Title: yqgX (Probable metallo-hydrolase YqgX) in Bacillus subtilis

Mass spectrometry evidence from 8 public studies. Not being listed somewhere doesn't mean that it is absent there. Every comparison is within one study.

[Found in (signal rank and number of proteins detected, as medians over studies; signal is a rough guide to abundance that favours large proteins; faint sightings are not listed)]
- pellicle biofilm: no. 730 of 2500 (1 study)
- cultured cells: no. 650 of 1700 (5 studies, 280 to 1300)
- spores: no. 590 of 1300 (1 study)
- spores and germinating cells: no. 660 of 1500 (1 study)